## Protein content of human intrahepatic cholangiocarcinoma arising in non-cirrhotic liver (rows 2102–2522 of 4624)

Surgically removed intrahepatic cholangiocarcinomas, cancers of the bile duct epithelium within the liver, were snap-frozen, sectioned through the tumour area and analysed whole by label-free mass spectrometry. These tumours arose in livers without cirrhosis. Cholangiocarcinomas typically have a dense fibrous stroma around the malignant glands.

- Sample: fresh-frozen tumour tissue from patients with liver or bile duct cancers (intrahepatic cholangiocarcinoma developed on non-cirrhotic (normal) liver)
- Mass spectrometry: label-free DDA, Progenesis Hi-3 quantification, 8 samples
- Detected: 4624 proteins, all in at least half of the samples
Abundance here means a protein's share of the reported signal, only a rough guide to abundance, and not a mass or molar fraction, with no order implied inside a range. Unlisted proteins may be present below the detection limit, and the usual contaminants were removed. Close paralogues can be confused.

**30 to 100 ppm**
- ABCF1, ATP-binding cassette sub-family F member 1
- ABHD10, Palmitoyl-protein thioesterase ABHD10, mitochondrial
- ACBD3, Golgi resident protein GCP60
- ACTR1B, Beta-centractin
- ADAM15, Disintegrin and metalloproteinase domain-containing protein 15
- ADH1C, Alcohol dehydrogenase 1C
- AFDN, Afadin
- ALDH3B1, Aldehyde dehydrogenase family 3 member B1
- AMACR, Alpha-methylacyl-CoA racemase
- AP1M2, AP-1 complex subunit mu-2
- AP3S1, AP-3 complex subunit sigma-1
- ARF5, ADP-ribosylation factor 5
- ARPC1A, Actin-related protein 2/3 complex subunit 1A
- BCL2L13, Bcl-2-like protein 13
- BRD4, Bromodomain-containing protein 4
- BTF3L4, Transcription factor BTF3 homolog 4
- C1S, Complement C1s subcomponent
- C6, Complement component C6
- C7, Complement component C7
- CADM1, Cell adhesion molecule 1
- CASK, Peripheral plasma membrane protein CASK
- CBX3, Chromobox protein homolog 3
- CCDC124, Coiled-coil domain-containing protein 124
- CDC42BPB, Serine/threonine-protein kinase MRCK beta
- CDH6, Cadherin-6
- CEMIP2, Cell surface hyaluronidase CEMIP2
- CHMP4B, Charged multivesicular body protein 4b
- CHST14, Carbohydrate sulfotransferase 14
- CIAPIN1, Anamorsin
- CKAP5, Cytoskeleton-associated protein 5
- CLDN3, Claudin-3
- CLDND1, Claudin domain-containing protein 1
- COL15A1, Collagen alpha-1(XV) chain
- COL1A2, Collagen alpha-2(I) chain
- COQ5, 2-methoxy-6-polyprenyl-1,4-benzoquinol methylase, mitochondrial
- CPNE3, Copine-3
- CREG1, Protein CREG1
- CRELD1, Protein disulfide isomerase CRELD1
- CSNK2A2, Casein kinase II subunit alpha'
- CSRP1, Cysteine and glycine-rich protein 1
- CYFIP1, Cytoplasmic FMR1-interacting protein 1
- CYP2D6, Cytochrome P450 2D6
- CYP3A5, Cytochrome P450 3A5
- CYP4A22, Cytochrome P450 4A22
- DARS2, Aspartate--tRNA ligase, mitochondrial
- DDX19A, ATP-dependent RNA helicase DDX19A
- DDX23, Probable ATP-dependent RNA helicase DDX23
- DDX46, Probable ATP-dependent RNA helicase DDX46
- DGAT1, Diacylglycerol O-acyltransferase 1
- DHRSX, Polyprenol dehydrogenase
- DIAPH1, Protein diaphanous homolog 1
- DNAJC1, DnaJ homolog subfamily C member 1
- DNM1, Dynamin-1
- DOCK2, Dedicator of cytokinesis protein 2
- DPP7, Dipeptidyl peptidase 2
- DTX3L, E3 ubiquitin-protein ligase DTX3L
- DUT, Deoxyuridine 5'-triphosphate nucleotidohydrolase, mitochondrial
- DYNC1I2, Cytoplasmic dynein 1 intermediate chain 2
- DYNC1LI2, Cytoplasmic dynein 1 light intermediate chain 2
- EBAG9, Receptor-binding cancer antigen expressed on SiSo cells
- EFHD1, EF-hand domain-containing protein D1
- EIF1AY, Eukaryotic translation initiation factor 1A, Y-chromosomal
- EIF4H, Eukaryotic translation initiation factor 4H
- ENPP4, Bis(5'-adenosyl)-triphosphatase ENPP4
- EPS15, Epidermal growth factor receptor substrate 15
- ETF1, Eukaryotic peptide chain release factor subunit 1
- FAAH, Fatty-acid amide hydrolase 1
- FUCA1, Tissue alpha-L-fucosidase
- GAR1, H/ACA ribonucleoprotein complex subunit 1
- GATD3, Glutamine amidotransferase-like class 1 domain-containing protein 3, mitochondrial
- GBE1, 1,4-alpha-glucan-branching enzyme
- GIPC1, PDZ domain-containing protein GIPC1
- GLCE, D-glucuronyl C5-epimerase
- GLOD4, Glyoxalase domain-containing protein 4
- GMFB, Glia maturation factor beta
- GOLGA5, Golgin subfamily A member 5
- GORASP2, Golgi reassembly-stacking protein 2
- GPC1, Glypican-1
- GPC6, Glypican-6
- GPR108, Protein GPR108
- GPX4, Phospholipid hydroperoxide glutathione peroxidase GPX4
- HAO1, 2-Hydroxyacid oxidase 1
- HGD, Homogentisate 1,2-dioxygenase
- HINT3, Adenosine 5'-monophosphoramidase HINT3
- HIP1, Huntingtin-interacting protein 1
- HMGB1, High mobility group protein B1
- HMOX1, Heme oxygenase 1
- HUWE1, E3 ubiquitin-protein ligase HUWE1
- IDH3B, Isocitrate dehydrogenase [NAD] subunit beta, mitochondrial
- IGHV3-7, Immunoglobulin heavy variable 3-7
- IGSF8, Immunoglobulin superfamily member 8
- ISLR, Immunoglobulin superfamily containing leucine-rich repeat protein
- ITPR2, Inositol 1,4,5-trisphosphate-gated calcium channel ITPR2
- KANK2, KN motif and ankyrin repeat domain-containing protein 2
- KCNAB2, Voltage-gated potassium channel subunit beta-2
- KHSRP, Far upstream element-binding protein 2
- LAMA2, Laminin subunit alpha-2
- LANCL1, Glutathione S-transferase LANCL1
- LBR, Delta(14)-sterol reductase LBR
- LGMN, Legumain
- LILRB5, Leukocyte immunoglobulin-like receptor subfamily B member 5
- LRRC47, Leucine-rich repeat-containing protein 47
- LRRC8A, Volume-regulated anion channel subunit LRRC8A
- LUC7L3, Luc7-like protein 3
- MAN1B1, Endoplasmic reticulum mannosyl-oligosaccharide 1,2-alpha-mannosidase
- MBLAC2, Acyl-coenzyme A thioesterase MBLAC2
- MCM5, DNA replication licensing factor MCM5
- MEST, Mesoderm-specific transcript homolog protein
- MFN1, Mitofusin-1
- MFN2, Mitofusin-2
- MMUT, Methylmalonyl-CoA mutase, mitochondrial
- MRPL2, Large ribosomal subunit protein uL2m
- MRPL3, Large ribosomal subunit protein uL3m
- MRPL44, Large ribosomal subunit protein mL44
- MRPL47, Large ribosomal subunit protein uL29m
- MRPL52, Large ribosomal subunit protein mL52
- MRPL9, Large ribosomal subunit protein bL9m
- MRPS26, Small ribosomal subunit protein mS26
- MRPS28, Small ribosomal subunit protein bS1m
- MRPS9, Small ribosomal subunit protein uS9m
- MSMO1, Methylsterol monooxygenase 1
- MTARC1, Mitochondrial amidoxime-reducing component 1
- MUC5B, Mucin-5B
- MYLK, Myosin light chain kinase, smooth muscle
- MYO1D, Unconventional myosin-Id
- NCKAP1, Nck-associated protein 1
- NHP2, H/ACA ribonucleoprotein complex subunit 2
- NINJ1, Ninjurin-1
- NMT1, Glycylpeptide N-tetradecanoyltransferase 1
- NOMO1, BOS complex subunit NOMO1
- NSFL1C, NSFL1 cofactor p47
- NUMA1, Nuclear mitotic apparatus protein 1
- NUP133, Nuclear pore complex protein Nup133
- NUP153, Nuclear pore complex protein Nup153
- NUP214, Nuclear pore complex protein Nup214
- NUP54, Nucleoporin p54
- ORMDL1, ORM1-like protein 1
- OTULINL, Inactive ubiquitin thioesterase OTULINL
- PADI2, Protein-arginine deiminase type-2
- PARP16, Protein mono-ADP-ribosyltransferase PARP16
- PDHX, Pyruvate dehydrogenase protein X component, mitochondrial
- PDPR, Pyruvate dehydrogenase phosphatase regulatory subunit, mitochondrial
- PFDN5, Prefoldin subunit 5
- PGAM5, Serine/threonine-protein phosphatase PGAM5, mitochondrial
- PITRM1, Presequence protease, mitochondrial
- PLA2G4A, Cytosolic phospholipase A2
- PLD3, 5'-3' exonuclease PLD3
- PLGRKT, Plasminogen receptor (KT)
- PLVAP, Plasmalemma vesicle-associated protein
- PNPO, Pyridoxine-5'-phosphate oxidase
- PPFIBP1, Liprin-beta-1
- PPP2R1B, Serine/threonine-protein phosphatase 2A 65 kDa regulatory subunit A beta isoform
- PRKAA1, 5'-AMP-activated protein kinase catalytic subunit alpha-1
- PRKCI, Protein kinase C iota type
- PRPF4, U4/U6 small nuclear ribonucleoprotein Prp4
- PRPS1, Ribose-phosphate pyrophosphokinase 1
- PSMB5, Proteasome subunit beta type-5
- PSMD6, 26S proteasome non-ATPase regulatory subunit 6
- PTPRG, Receptor-type tyrosine-protein phosphatase gamma
- PYCR2, Pyrroline-5-carboxylate reductase 2
- RAB21, Ras-related protein Rab-21
- RANGAP1, Ran GTPase-activating protein 1
- RAP1A, Ras-related protein Rap-1A
- RBM10, RNA-binding protein 10
- RDH13, Retinol dehydrogenase 13
- RETREG2, Reticulophagy regulator 2
- RNASET2, Ribonuclease T2
- RRAGC, Ras-related GTP-binding protein C
- SAA1, Serum amyloid A-1 protein
- SDF2, Stromal cell-derived factor 2
- SIAE, Sialate O-acetylesterase
- SLC12A7, Solute carrier family 12 member 7
- SLC12A9, Solute carrier family 12 member 9
- SLC35D1, Nucleotide sugar transporter SLC35D1
- SMPD4, Sphingomyelin phosphodiesterase 4
- SMS, Spermine synthase
- SNTB1, Beta-1-syntrophin
- SORT1, Sortilin
- SPATS2L, SPATS2-like protein
- SRC, Proto-oncogene tyrosine-protein kinase Src
- SRI, Sorcin
- SRSF11, Serine/arginine-rich splicing factor 11
- SSRP1, FACT complex subunit SSRP1
- STIM2, Stromal interaction molecule 2
- STX5, Syntaxin-5
- STX6, Syntaxin-6
- SUCLG1, Succinate--CoA ligase [ADP/GDP-forming] subunit alpha, mitochondrial
- SUN1, SUN domain-containing protein 1
- SUPV3L1, ATP-dependent RNA helicase SUPV3L1, mitochondrial
- SURF1, Surfeit locus protein 1
- SYNGR2, Synaptogyrin-2
- SYNPO, Synaptopodin
- TDRKH, Tudor and KH domain-containing protein
- TFG, Protein TFG
- TM9SF1, Transmembrane 9 superfamily member 1
- TMBIM6, Bax inhibitor 1
- TMEM119, Transmembrane protein 119
- TMEM128, Transmembrane protein 128
- TMEM167A, Protein kish-A
- TMEM30A, Cell cycle control protein 50A
- TSFM, Elongation factor Ts, mitochondrial
- TSG101, Tumor susceptibility gene 101 protein
- TSN, Translin
- TUBB2B, Tubulin beta-2B chain
- TVP23C, Golgi apparatus membrane protein TVP23 homolog C
- TXNDC17, Thioredoxin domain-containing protein 17
- UBE4A, Ubiquitin conjugation factor E4 A
- UBQLN2, Ubiquilin-2
- UBR4, E3 ubiquitin-protein ligase UBR4
- UGGT2, UDP-glucose:glycoprotein glucosyltransferase 2
- UGT2B15, UDP-glucuronosyltransferase 2B15
- UQCC2, Ubiquinol-cytochrome c reductase complex assembly factor 2
- VAMP7, Vesicle-associated membrane protein 7
- VPS45, Vacuolar protein sorting-associated protein 45
- YARS1, Tyrosine--tRNA ligase, cytoplasmic
- YIF1B, Protein YIF1B
- YKT6, Synaptobrevin homolog YKT6

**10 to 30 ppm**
- A1CF, APOBEC1 complementation factor
- ABCB8, Mitochondrial potassium channel ATP-binding subunit
- ABCC4, ATP-binding cassette sub-family C member 4
- ABHD11, sn-1-specific diacylglycerol lipase ABHD11
- ABLIM1, Actin-binding LIM protein 1
- ACADS, Short-chain specific acyl-CoA dehydrogenase, mitochondrial
- ADRM1, Proteasomal ubiquitin receptor ADRM1
- AHCYL1, S-adenosylhomocysteine hydrolase-like protein 1
- AHSA1, Activator of 90 kDa heat shock protein ATPase homolog 1
- AKR1C4, Aldo-keto reductase family 1 member C4
- ALDH1L1, Cytosolic 10-formyltetrahydrofolate dehydrogenase
- ALG11, GDP-Man:Man(3)GlcNAc(2)-PP-Dol alpha-1,2-mannosyltransferase
- ANO1, Anoctamin-1
- AP3D1, AP-3 complex subunit delta-1
- APBB1IP, Amyloid beta A4 precursor protein-binding family B member 1-interacting protein
- APEH, Acylamino-acid-releasing enzyme
- APLP2, Amyloid beta precursor like protein 2
- APOBEC3C, DNA dC->dU-editing enzyme APOBEC-3C
- APOBR, Apolipoprotein B receptor
- APOL2, Apolipoprotein L2
- APPL2, DCC-interacting protein 13-beta
- ARFGAP1, ADP-ribosylation factor GTPase-activating protein 1
- ARFIP1, Arfaptin-1
- ARHGEF1, Rho guanine nucleotide exchange factor 1
- ARHGEF2, Rho guanine nucleotide exchange factor 2
- ASGR2, Asialoglycoprotein receptor 2
- ATP6AP1, V-type proton ATPase subunit S1
- ATP6AP2, Renin receptor
- ATP6V1D, V-type proton ATPase subunit D
- ATP8B1, Phospholipid-transporting ATPase IC
- AZGP1, Zinc-alpha-2-glycoprotein
- BCLAF1, Bcl-2-associated transcription factor 1
- BID, BH3-interacting domain death agonist
- BLMH, Bleomycin hydrolase
- BPHL, Serine hydrolase BPHL
- CD2AP, CD2-associated protein
- CD47, Leukocyte surface antigen CD47
- CHST4, Carbohydrate sulfotransferase 4
- CHTOP, Chromatin target of PRMT1 protein
- CKB, Creatine kinase B-type
- CLYBL, Citramalyl-CoA lyase, mitochondrial
- CNPY4, Protein canopy homolog 4
- COMMD3, COMM domain-containing protein 3
- CORO7, Coronin-7
- COTL1, Coactosin-like protein
- CPA3, Mast cell carboxypeptidase A
- CPOX, Oxygen-dependent coproporphyrinogen-III oxidase, mitochondrial
- CPSF1, Cleavage and polyadenylation specificity factor subunit 1
- CPSF6, Cleavage and polyadenylation specificity factor subunit 6
- CPZ, Carboxypeptidase Z
- CRKL, Crk-like protein
- CSDE1, Cold shock domain-containing protein E1
- CYP7B1, Cytochrome P450 7B1
- DCTN4, Dynactin subunit 4
- DDX27, Probable ATP-dependent RNA helicase DDX27
- DDX47, Probable ATP-dependent RNA helicase DDX47
- DHRS3, Short-chain dehydrogenase/reductase 3
- DHRS4, Dehydrogenase/reductase SDR family member 4
- DNAJA3, DnaJ homolog subfamily A member 3, mitochondrial
- DNAJA4, DnaJ homolog subfamily A member 4
- DNASE1L1, Deoxyribonuclease-1-like 1
- DOLPP1, Dolichyldiphosphatase 1
- DPP3, Dipeptidyl peptidase 3
- EBNA1BP2, Probable rRNA-processing protein EBP2
- EDC4, Enhancer of mRNA-decapping protein 4
- EHD1, EH domain-containing protein 1
- EIF3J, Eukaryotic translation initiation factor 3 subunit J
- EIF6, Eukaryotic translation initiation factor 6
- ELMOD2, ELMO domain-containing protein 2
- EMC8, ER membrane protein complex subunit 8
- EPS8L3, Epidermal growth factor receptor kinase substrate 8-like protein 3
- ERBB2, Receptor tyrosine-protein kinase erbB-2
- EWSR1, RNA-binding protein EWS
- F3, Tissue factor
- FABP5, Fatty acid-binding protein 5
- FERMT2, Fermitin family homolog 2
- FOLH1, Glutamate carboxypeptidase 2
- GAK, Cyclin-G-associated kinase
- GBF1, Golgi-specific brefeldin A-resistance guanine nucleotide exchange factor 1
- GK, Glycerol kinase
- GLIPR1, Glioma pathogenesis-related protein 1
- GLMP, Glycosylated lysosomal membrane protein
- GLRX3, Glutaredoxin-3
- GPR107, Protein GPR107
- GPRC5C, G-protein coupled receptor family C group 5 member C
- GPX1, Glutathione peroxidase 1
- HACD2, Very-long-chain (3R)-3-hydroxyacyl-CoA dehydratase 2
- HAGH, Hydroxyacylglutathione hydrolase, mitochondrial
- HCFC1, Host cell factor 1
- HLA-DQB1, HLA class II histocompatibility antigen, DQ beta 1 chain
- HMGA1, High mobility group protein HMG-I/HMG-Y
- HOOK3, Protein Hook homolog 3
- HSD17B7, 3-keto-steroid reductase/17-beta-hydroxysteroid dehydrogenase 7
- IMPDH2, Inosine-5'-monophosphate dehydrogenase 2
- ITGA11, Integrin alpha-11
- KLC1, Kinesin light chain 1
- KPNA2, Importin subunit alpha-1
- LMBRD2, G-protein coupled receptor-associated protein LMBRD2
- LOXL2, Lysyl oxidase homolog 2
- LSM4, U6 snRNA-associated Sm-like protein LSm4
- LSM5, U6 snRNA-associated Sm-like protein LSm5
- LSR, Lipolysis-stimulated lipoprotein receptor
- LY75, Lymphocyte antigen 75
- LYPLA1, Acyl-protein thioesterase 1
- MACROH2A2, Core histone macro-H2A.2
- MAGED2, Melanoma-associated antigen D2
- MAT2B, Methionine adenosyltransferase 2 subunit beta
- MBD2, Methyl-CpG-binding domain protein 2
- MLYCD, Malonyl-CoA decarboxylase, mitochondrial
- MMAB, Corrinoid adenosyltransferase MMAB
- MMP11, Stromelysin-3
- MMP8, Neutrophil collagenase
- MPRIP, Myosin phosphatase Rho-interacting protein
- MRAS, Ras-related protein M-Ras
- MRPL1, Large ribosomal subunit protein uL1m
- MRPL22, Large ribosomal subunit protein uL22m
- MRPL38, Large ribosomal subunit protein mL38
- MRPL40, Large ribosomal subunit protein mL40
- MRPS5, Small ribosomal subunit protein uS5m
- MXRA5, Matrix-remodeling-associated protein 5
- NANS, N-acetylneuraminate-9-phosphate synthase
- NCBP1, Nuclear cap-binding protein subunit 1
- NCK1, SH2/SH3 adapter protein NCK1
- NDUFAF4, NADH dehydrogenase [ubiquinone] 1 alpha subcomplex assembly factor 4
- NDUFB3, NADH dehydrogenase [ubiquinone] 1 beta subcomplex subunit 3
- NEXN, Nexilin
- NOLC1, Nucleolar and coiled-body phosphoprotein 1
- NT5DC2, 5'-nucleotidase domain-containing protein 2
- NUDT5, ADP-sugar pyrophosphatase
- OSTF1, Osteoclast-stimulating factor 1
- OTUB1, Ubiquitin thioesterase OTUB1
- P3H4, Endoplasmic reticulum protein SC65
- PALM2AKAP2, PALM2-AKAP2 fusion protein
- PARP4, Protein mono-ADP-ribosyltransferase PARP4
- PBDC1, Protein PBDC1
- PEA15, Astrocytic phosphoprotein PEA-15
- PELP1, Proline-, glutamic acid- and leucine-rich protein 1
- PEX14, Peroxisomal membrane protein PEX14
- PFDN6, Prefoldin subunit 6
- PIGR, Polymeric immunoglobulin receptor
- PIP4K2C, Phosphatidylinositol 5-phosphate 4-kinase type-2 gamma
- PLPP3, Phospholipid phosphatase 3
- PLSCR4, Phospholipid scramblase 4
- PODN, Podocan
- POLR2H, DNA-directed RNA polymerases I, II, and III subunit RPABC3
- PPIC, Peptidyl-prolyl cis-trans isomerase C
- PPP1R12A, Protein phosphatase 1 regulatory subunit 12A
- PRKAG1, 5'-AMP-activated protein kinase subunit gamma-1
- PROCR, Endothelial protein C receptor
- PSMB9, Proteasome subunit beta type-9
- PURB, Transcriptional regulator protein Pur-beta
- RAB11FIP1, Rab11 family-interacting protein 1
- RAB8B, Ras-related protein Rab-8B
- RECQL, ATP-dependent DNA helicase Q1
- RIC8A, Chaperone Ric-8A
- RMND1, Required for meiotic nuclear division protein 1 homolog
- RO60, RNA-binding protein RO60
- RPA1, Replication protein A 70 kDa DNA-binding subunit
- RPS4Y1, Small ribosomal subunit protein eS4, Y isoform 1
- RRAGB, Ras-related GTP-binding protein B
- SEC22A, Vesicle-trafficking protein SEC22a
- SEC24A, Protein transport protein Sec24A
- SEPHS1, Selenide, water dikinase 1
- SFN, 14-3-3 protein sigma
- SGCB, Beta-sarcoglycan
- SHMT1, Serine hydroxymethyltransferase, cytosolic
- SLC12A4, Solute carrier family 12 member 4
- SLC25A15, Mitochondrial ornithine transporter 1
- SLC25A22, Mitochondrial glutamate carrier 1
- SLC30A9, Proton-coupled zinc antiporter SLC30A9, mitochondrial
- SLC4A4, Electrogenic sodium bicarbonate cotransporter 1
- SMARCA4, SWI/SNF-related matrix-associated actin-dependent regulator of chromatin subfamily A member 4
- SNX1, Sorting nexin-1
- SNX12, Sorting nexin-12
- SNX5, Sorting nexin-5
- SOD3, Extracellular superoxide dismutase [Cu-Zn]
- STAG2, Cohesin subunit SA-2
- STRN, Striatin
- STS, Steryl-sulfatase
- STUB1, E3 ubiquitin-protein ligase CHIP
- SULT1A1, Sulfotransferase 1A1
- SVIL, Supervillin
- SYMPK, Symplekin
- TCF25, Ribosome quality control complex subunit TCF25
- THSD4, Thrombospondin type-1 domain-containing protein 4
- TM7SF2, Delta(14)-sterol reductase TM7SF2
- TMEM11, Transmembrane protein 11, mitochondrial
- TMEM68, DGAT1/2-independent enzyme synthesizing storage lipids
- TRIM4, E3 ubiquitin-protein ligase TRIM4
- TRIM47, E3 ubiquitin-protein ligase TRIM47
- TSPAN14, Tetraspanin-14
- TXNRD2, Thioredoxin reductase 2, mitochondrial
- U2SURP, U2 snRNP-associated SURP motif-containing protein
- UCHL5, Ubiquitin carboxyl-terminal hydrolase isozyme L5
- USE1, Vesicle transport protein USE1
- USP33, Ubiquitin carboxyl-terminal hydrolase 33
- VPS26B, Vacuolar protein sorting-associated protein 26B
- VPS33B, Vacuolar protein sorting-associated protein 33B
- WDFY1, WD repeat and FYVE domain-containing protein 1
- YIPF4, Protein YIPF4
- YIPF6, Protein YIPF6
- ZFYVE27, Protrudin
- ZNF638, Zinc finger protein 638
- ZYX, Zyxin